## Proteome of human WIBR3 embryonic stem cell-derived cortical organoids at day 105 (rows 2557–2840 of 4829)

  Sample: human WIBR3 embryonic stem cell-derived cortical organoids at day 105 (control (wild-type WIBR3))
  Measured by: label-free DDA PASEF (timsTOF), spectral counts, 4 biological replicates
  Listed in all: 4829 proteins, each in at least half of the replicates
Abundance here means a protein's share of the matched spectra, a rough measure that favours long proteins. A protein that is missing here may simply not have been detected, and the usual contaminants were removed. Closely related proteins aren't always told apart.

FYN (Tyrosine-protein kinase Fyn): 100 ppm; COMMD10 (COMM domain-containing protein 10): 100 ppm; MT-ATP6 (ATP synthase F(0) complex subunit a): 100 ppm; CHMP4A (Charged multivesicular body protein 4a): 100 ppm; RFC2 (Replication factor C subunit 2): 100 ppm; COQ9 (Ubiquinone biosynthesis protein COQ9, mitochondrial): 100 ppm; GOLIM4 (Golgi integral membrane protein 4): 100 ppm; NLGN2 (Neuroligin-2): 100 ppm; CPD (Carboxypeptidase D): 100 ppm; WDFY1 (WD repeat and FYVE domain-containing protein 1): 100 ppm; PRUNE1 (Exopolyphosphatase PRUNE1): 100 ppm; ATP6AP1 (V-type proton ATPase subunit S1): 100 ppm; MRPL11 (Large ribosomal subunit protein uL11m): 100 ppm; NDRG1 (Protein NDRG1): 100 ppm; MYCBP2 (E3 ubiquitin-protein ligase MYCBP2): 100 ppm; CPNE2 (Copine-2): 100 ppm; SORT1 (Sortilin): 100 ppm; P3H1 (Prolyl 3-hydroxylase 1): 100 ppm; JPT2 (Jupiter microtubule associated homolog 2): 100 ppm; NDUFB8 (NADH dehydrogenase [ubiquinone] 1 beta subcomplex subunit 8, mitochondrial): 100 ppm; SAR1B (Small COPII coat GTPase SAR1B): 100 ppm; NME2 (Nucleoside diphosphate kinase B): 100 ppm; PON2 (Serum paraoxonase/arylesterase 2): 100 ppm.
RAB9B (Ras-related protein Rab-9B): 100 ppm; ITM2C (Integral membrane protein 2C): 100 ppm; YTHDF1 (YTH domain-containing family protein 1): 100 ppm; DHX57 (Putative ATP-dependent RNA helicase DHX57): 100 ppm; REEP5 (Receptor expression-enhancing protein 5): 100 ppm; CP (Ceruloplasmin): 100 ppm; OGFR (Opioid growth factor receptor): 100 ppm; TMX2 (Thioredoxin-related transmembrane protein 2): 100 ppm; CMTR1 (Cap-specific mRNA (nucleoside-2'-O-)-methyltransferase 1): 100 ppm; CLN5 (Bis(monoacylglycero)phosphate synthase CLN5): 100 ppm; AP3S1 (AP-3 complex subunit sigma-1): 100 ppm; PLXNA2 (Plexin-A2): 100 ppm; CGGBP1 (CGG triplet repeat-binding protein 1): 100 ppm; DYNLT1 (Dynein light chain Tctex-type 1): 100 ppm; TMEM231 (Transmembrane protein 231): 100 ppm; CNOT7 (CCR4-NOT transcription complex subunit 7): 100 ppm; MPC2 (Mitochondrial pyruvate carrier 2): 100 ppm; TP53I3 (Quinone oxidoreductase PIG3): 100 ppm; RER1 (Protein RER1): 100 ppm; UBE2Z (Ubiquitin-conjugating enzyme E2 Z): 100 ppm; PPP1R14B (Protein phosphatase 1 regulatory subunit 14B): 100 ppm; SPCS1 (Signal peptidase complex subunit 1): 100 ppm; RBBP7 (Histone-binding protein RBBP7): 100 ppm.
DHRS7B (Dehydrogenase/reductase SDR family member 7B): 100 ppm; ANKRD44 (Serine/threonine-protein phosphatase 6 regulatory ankyrin repeat subunit B): 100 ppm; CFAP20 (Cilia- and flagella-associated protein 20): 100 ppm; CLCN6 (H(+)/Cl(-) exchange transporter 6): 100 ppm; MT-CO2 (Cytochrome c oxidase subunit 2): 100 ppm; PTPN12 (Tyrosine-protein phosphatase non-receptor type 12): 100 ppm; NME3 (Nucleoside diphosphate kinase 3): 100 ppm; EFHD2 (EF-hand domain-containing protein D2): 100 ppm; TMED1 (Transmembrane emp24 domain-containing protein 1): 100 ppm; YAP1 (Transcriptional coactivator YAP1): 100 ppm; DDX39A (ATP-dependent RNA helicase DDX39A): 100 ppm; CHLSN (Protein cholesin): 100 ppm; CERS1 (Ceramide synthase 1): 100 ppm; PIGT (GPI-anchor transamidase component PIGT): 100 ppm; FABP3 (Fatty acid-binding protein, heart): 100 ppm; CCDC50 (Coiled-coil domain-containing protein 50): 100 ppm; SDF4 (45 kDa calcium-binding protein): 100 ppm; MOSPD2 (Motile sperm domain-containing protein 2): 100 ppm; H2BC11 (Histone H2B type 1-J): 100 ppm; PFDN6 (Prefoldin subunit 6): 100 ppm; TMED7 (Transmembrane emp24 domain-containing protein 7): 100 ppm; ETFDH (Electron transfer flavoprotein-ubiquinone oxidoreductase, mitochondrial): 100 ppm; CCS (Copper chaperone for superoxide dismutase): 100 ppm.
PRPS2 (Ribose-phosphate pyrophosphokinase 2): 100 ppm; LIN7A (Protein lin-7 homolog A): 100 ppm; USP15 (Ubiquitin carboxyl-terminal hydrolase 15): 100 ppm; RABGEF1 (Rab5 GDP/GTP exchange factor): 100 ppm; DDX41 (Probable ATP-dependent RNA helicase DDX41): 100 ppm; MBOAT7 (Membrane-bound acylglycerophosphatidylinositol O-acyltransferase MBOAT7): 100 ppm; RPL34 (Large ribosomal subunit protein eL34): 100 ppm; COG7 (Conserved oligomeric Golgi complex subunit 7): 100 ppm; RPS26 (Small ribosomal subunit protein eS26): 100 ppm; IGF1R (Insulin-like growth factor 1 receptor): 100 ppm; GPSM1 (G-protein-signaling modulator 1): 100 ppm; HPCAL4 (Hippocalcin-like protein 4): 100 ppm; TCEAL4 (Transcription elongation factor A protein-like 4): 100 ppm; DHX36 (ATP-dependent DNA/RNA helicase DHX36): 100 ppm; NFIX (Nuclear factor 1 X-type): 100 ppm; ASAP1 (Arf-GAP with SH3 domain, ANK repeat and PH domain-containing protein 1): 100 ppm; ABHD12 (Lysophosphatidylserine lipase ABHD12): 100 ppm; SMARCA2 (SWI/SNF-related matrix-associated actin-dependent regulator of chromatin subfamily A member 2): 100 ppm; KATNB1 (Katanin p80 WD40 repeat-containing subunit B1): 100 ppm; DFFA (DNA fragmentation factor subunit alpha): 100 ppm; COG4 (Conserved oligomeric Golgi complex subunit 4): 100 ppm; LAMC1 (Laminin subunit gamma-1): 100 ppm; PPAT (Amidophosphoribosyltransferase): 100 ppm.
PQBP1 (Polyglutamine-binding protein 1): 100 ppm; ATCAY (Caytaxin): 100 ppm; CA14 (Carbonic anhydrase 14): 100 ppm; SMN1 (Survival motor neuron protein): 100 ppm; COX15 (Heme A synthase COX15): 100 ppm; ISOC1 (Isochorismatase domain-containing protein 1): 100 ppm; MARK2 (Serine/threonine-protein kinase MARK2): 100 ppm; ARFIP1 (Arfaptin-1): 100 ppm; WNK2 (Serine/threonine-protein kinase WNK2): 100 ppm; PRKAA1 (5'-AMP-activated protein kinase catalytic subunit alpha-1): 100 ppm; SCYL1 (N-terminal kinase-like protein): 100 ppm; AAAS (Aladin): 100 ppm; PDCD11 (Protein RRP5 homolog): 100 ppm; LYPLAL1 (Lysophospholipase-like protein 1): 100 ppm; CRNKL1 (Crooked neck-like protein 1): 100 ppm; MRPL46 (Large ribosomal subunit protein mL46): 100 ppm; EMC2 (ER membrane protein complex subunit 2): 100 ppm; HSPBP1 (Hsp70-binding protein 1): 100 ppm; NDC1 (Nucleoporin NDC1): 100 ppm; STUB1 (E3 ubiquitin-protein ligase CHIP): 100 ppm; RPL36A (Large ribosomal subunit protein eL42): 100 ppm; VAMP3 (Vesicle-associated membrane protein 3): 100 ppm; WDR77 (Methylosome protein WDR77): 100 ppm.
PLSCR4 (Phospholipid scramblase 4): 100 ppm; DCAF1 (DDB1- and CUL4-associated factor 1): 100 ppm; POLR2E (DNA-directed RNA polymerases I, II, and III subunit RPABC1): 100 ppm; SEC11C (Signal peptidase complex catalytic subunit SEC11C): 100 ppm; TMEM106B (Transmembrane protein 106B): 100 ppm; P0DN76: 100 ppm; AAMDC (Mth938 domain-containing protein): 100 ppm; NEGR1 (Neuronal growth regulator 1): 100 ppm; GLUL (Glutamine synthetase): 100 ppm; LRRC4B (Leucine-rich repeat-containing protein 4B): 100 ppm; SNAP29 (Synaptosomal-associated protein 29): 100 ppm; YY1 (Transcriptional repressor protein YY1): 100 ppm; GNG12 (Guanine nucleotide-binding protein G(I)/G(S)/G(O) subunit gamma-12): 100 ppm; RPL36 (Large ribosomal subunit protein eL36): 100 ppm; SFXN5 (Sideroflexin-5): 100 ppm; L2HGDH (L-2-hydroxyglutarate dehydrogenase, mitochondrial): 100 ppm; IDH3G (Isocitrate dehydrogenase [NAD] subunit gamma, mitochondrial): 100 ppm; CRYZL1 (Quinone oxidoreductase-like protein 1): 100 ppm; CEP41 (Centrosomal protein of 41 kDa): 100 ppm; ZCCHC3 (Zinc finger CCHC domain-containing protein 3): 100 ppm; ENDOD1 (Endonuclease domain-containing 1 protein): 100 ppm; CYB5A (Cytochrome b5): 100 ppm; NELFCD (Negative elongation factor C/D): 99 ppm.
GCSH (Glycine cleavage system H protein, mitochondrial): 99 ppm; DNPH1 (5-hydroxymethyl-dUMP N-hydrolase): 99 ppm; ARIH2 (E3 ubiquitin-protein ligase ARIH2): 99 ppm; RFC5 (Replication factor C subunit 5): 99 ppm; AGTRAP (Type-1 angiotensin II receptor-associated protein): 99 ppm; NRDC (Nardilysin): 99 ppm; HSD17B11 (Estradiol 17-beta-dehydrogenase 11): 99 ppm; CADM2 (Cell adhesion molecule 2): 99 ppm; THOC2 (THO complex subunit 2): 99 ppm; SMC4 (Structural maintenance of chromosomes protein 4): 99 ppm; RCOR1 (REST corepressor 1): 99 ppm; RCOR2 (REST corepressor 2): 98 ppm; MME (Neprilysin): 98 ppm; SEPTIN8 (Septin-8): 91 ppm; PTPRA (Receptor-type tyrosine-protein phosphatase alpha): 91 ppm; TP53I11 (Tumor protein p53-inducible protein 11): 91 ppm; PPP6R2 (Serine/threonine-protein phosphatase 6 regulatory subunit 2): 91 ppm; RAB4A (Ras-related protein Rab-4A): 91 ppm; SLC9A6 (Sodium/hydrogen exchanger 6): 91 ppm; B4GAT1 (Beta-1,4-glucuronyltransferase 1): 91 ppm; MORF4L1 (Mortality factor 4-like protein 1): 91 ppm; OSCP1 (Protein OSCP1): 91 ppm; TPMT (Thiopurine S-methyltransferase): 91 ppm.
NR2F2 (COUP transcription factor 2): 91 ppm; PDCD4 (Programmed cell death protein 4): 91 ppm; MFGE8 (Lactadherin): 91 ppm; FYTTD1 (UAP56-interacting factor): 91 ppm; TECPR1 (Tectonin beta-propeller repeat-containing protein 1): 91 ppm; STIM1 (Stromal interaction molecule 1): 91 ppm; NEK7 (Serine/threonine-protein kinase Nek7): 91 ppm; VRK1 (Serine/threonine-protein kinase VRK1): 91 ppm; MACROD1 (ADP-ribose glycohydrolase MACROD1): 91 ppm; EPHB3 (Ephrin type-B receptor 3): 91 ppm; ELN (Elastin): 91 ppm; ACSS1 (Acetyl-coenzyme A synthetase 2-like, mitochondrial): 91 ppm; RBSN (Rabenosyn-5): 91 ppm; GADD45GIP1 (Large ribosomal subunit protein mL64): 91 ppm; WRNIP1 (ATPase WRNIP1): 91 ppm; NFU1 (NFU1 iron-sulfur cluster scaffold homolog, mitochondrial): 91 ppm; IGF2R (Cation-independent mannose-6-phosphate receptor): 91 ppm; NCK2 (Cytoplasmic protein NCK2): 91 ppm; ZC3H4 (Zinc finger CCCH domain-containing protein 4): 91 ppm; ACYP2 (Acylphosphatase-2): 91 ppm; LRRC57 (Leucine-rich repeat-containing protein 57): 91 ppm; ACAP2 (Arf-GAP with coiled-coil, ANK repeat and PH domain-containing protein 2): 91 ppm; EVI5L (EVI5-like protein): 91 ppm.
KGD4 (Alpha-ketoglutarate dehydrogenase component 4): 91 ppm; ACY1 (Aminoacylase-1): 91 ppm; ARF5 (ADP-ribosylation factor 5): 91 ppm; NQO2 (Ribosyldihydronicotinamide dehydrogenase [quinone]): 91 ppm; NOP2 (28S rRNA (cytosine(4447)-C(5))-methyltransferase): 91 ppm; WASH3P (Putative WAS protein family homolog 3): 91 ppm; WASF1 (Actin-binding protein WASF1): 91 ppm; OSBPL9 (Oxysterol-binding protein-related protein 9): 91 ppm; FAM107B (Protein FAM107B): 91 ppm; HSD17B8 ((3R)-3-hydroxyacyl-CoA dehydrogenase): 91 ppm; VPS37B (Vacuolar protein sorting-associated protein 37B): 91 ppm; BNIP1 (Vesicle transport protein SEC20): 91 ppm; PDE6D (Retinal rod rhodopsin-sensitive cGMP 3',5'-cyclic phosphodiesterase subunit delta): 91 ppm; EDC3 (Enhancer of mRNA-decapping protein 3): 91 ppm; EFNB3 (Ephrin-B3): 91 ppm; RAB33A (Ras-related protein Rab-33A): 91 ppm; L3HYPDH (Trans-3-hydroxy-L-proline dehydratase): 91 ppm; MT-ND5 (NADH-ubiquinone oxidoreductase chain 5): 91 ppm; LSM3 (U6 snRNA-associated Sm-like protein LSm3): 91 ppm; UQCRB (Cytochrome b-c1 complex subunit 7): 91 ppm; FBXO2 (F-box only protein 2): 91 ppm; VPS37A (Vacuolar protein sorting-associated protein 37A): 91 ppm; MRPL45 (Large ribosomal subunit protein mL45): 91 ppm.
NLGN4X (Neuroligin-4, X-linked): 91 ppm; NDUFB5 (NADH dehydrogenase [ubiquinone] 1 beta subcomplex subunit 5, mitochondrial): 91 ppm; CTR9 (RNA polymerase-associated protein CTR9 homolog): 91 ppm; ABHD11 (sn-1-specific diacylglycerol lipase ABHD11): 91 ppm; PDE4B (3',5'-cyclic-AMP phosphodiesterase 4B): 91 ppm; PPP1CB (Serine/threonine-protein phosphatase PP1-beta catalytic subunit): 91 ppm; LGALS1 (Galectin-1): 91 ppm; RPL27A (Large ribosomal subunit protein uL15): 91 ppm; GAMT (Guanidinoacetate N-methyltransferase): 91 ppm; SYP (Synaptophysin): 91 ppm; SOWAHC (Ankyrin repeat domain-containing protein SOWAHC): 91 ppm; PITPNM1 (Membrane-associated phosphatidylinositol transfer protein 1): 91 ppm; GJA1 (Gap junction alpha-1 protein): 91 ppm; INF2 (Inverted formin-2): 91 ppm; NEDD8 (Ubiquitin-like protein NEDD8): 91 ppm; WDR41 (WD repeat-containing protein 41): 91 ppm; UBA5 (Ubiquitin-like modifier-activating enzyme 5): 91 ppm; RIDA (2-iminobutanoate/2-iminopropanoate deaminase): 91 ppm; MAPK14 (Mitogen-activated protein kinase 14): 91 ppm; IDH3B (Isocitrate dehydrogenase [NAD] subunit beta, mitochondrial): 91 ppm; COL6A2 (Collagen alpha-2(VI) chain): 91 ppm; DYNC1I1 (Cytoplasmic dynein 1 intermediate chain 1): 91 ppm; KATNAL1 (Katanin p60 ATPase-containing subunit A-like 1): 91 ppm.
TM9SF4 (Transmembrane 9 superfamily member 4): 91 ppm; SMAP1 (Stromal membrane-associated protein 1): 91 ppm; VMA21 (Vacuolar ATPase assembly integral membrane protein VMA21): 91 ppm; NT5C (5'(3')-deoxyribonucleotidase, cytosolic type): 91 ppm; SPECC1L (Cytospin-A): 91 ppm; ALS2 (Alsin): 91 ppm; BRSK2 (Serine/threonine-protein kinase BRSK2): 91 ppm; ALG5 (Dolichyl-phosphate beta-glucosyltransferase): 91 ppm; AGRN (Agrin): 91 ppm; STX8 (Syntaxin-8): 91 ppm; APLP2 (Amyloid beta precursor like protein 2): 91 ppm; NDUFAF2 (NADH dehydrogenase [ubiquinone] 1 alpha subcomplex assembly factor 2): 91 ppm; MAGT1 (Dolichyl-diphosphooligosaccharide--protein glycosyltransferase subunit MAGT1): 91 ppm; CDK9 (Cyclin-dependent kinase 9): 91 ppm; MPDZ (Multiple PDZ domain protein): 91 ppm; RAB29 (Ras-related protein Rab-7L1): 91 ppm; PRRC1 (Protein PRRC1): 91 ppm; TTC8 (Tetratricopeptide repeat protein 8): 91 ppm; PRRC2A (Protein PRRC2A): 91 ppm; NOS1AP (Carboxyl-terminal PDZ ligand of neuronal nitric oxide synthase protein): 91 ppm; BBS1 (BBSome complex member BBS1): 91 ppm; BRCC3 (Lys-63-specific deubiquitinase BRCC36): 91 ppm; MVB12B (Multivesicular body subunit 12B): 91 ppm.
VPS33A (Vacuolar protein sorting-associated protein 33A): 88 ppm; PPP4R2 (Serine/threonine-protein phosphatase 4 regulatory subunit 2): 88 ppm; CARHSP1 (Calcium-regulated heat-stable protein 1): 88 ppm; HDHD3 (Haloacid dehalogenase-like hydrolase domain-containing protein 3): 88 ppm; TRAPPC4 (Trafficking protein particle complex subunit 4): 88 ppm; CAMK4 (Calcium/calmodulin-dependent protein kinase type IV): 88 ppm; EIF2B5 (Translation initiation factor eIF2B subunit epsilon): 88 ppm; ATM (Serine-protein kinase ATM): 88 ppm; NCBP3 (Nuclear cap-binding protein subunit 3): 88 ppm; USE1 (Vesicle transport protein USE1): 88 ppm; EBP (3-beta-hydroxysteroid-Delta(8),Delta(7)-isomerase): 88 ppm; TRIM36 (E3 ubiquitin-protein ligase TRIM36): 88 ppm; TMCC1 (Transmembrane and coiled-coil domains protein 1): 88 ppm; CAMK2A (Calcium/calmodulin-dependent protein kinase type II subunit alpha): 88 ppm; FAM114A2 (Protein FAM114A2): 88 ppm; CD47 (Leukocyte surface antigen CD47): 88 ppm; NDUFA7 (NADH dehydrogenase [ubiquinone] 1 alpha subcomplex subunit 7): 88 ppm; CRBN (Protein cereblon): 88 ppm; UBR5 (E3 ubiquitin-protein ligase UBR5): 87 ppm; RBX1 (E3 ubiquitin-protein ligase RBX1): 87 ppm; MTX1 (Metaxin-1): 87 ppm; MANBA (Beta-mannosidase): 87 ppm; CSTF1 (Cleavage stimulation factor subunit 1): 87 ppm.
TMA7 (Translation machinery-associated protein 7): 87 ppm; MRPL19 (Large ribosomal subunit protein bL19m): 87 ppm; DVL2 (Segment polarity protein dishevelled homolog DVL-2): 87 ppm; TBRG4 (FAST kinase domain-containing protein 4): 87 ppm; TARS2 (Threonine--tRNA ligase, mitochondrial): 87 ppm; LAMP2 (Lysosome-associated membrane glycoprotein 2): 87 ppm; CHTOP (Chromatin target of PRMT1 protein): 87 ppm; ZC3HAV1 (Zinc finger CCCH-type antiviral protein 1): 87 ppm.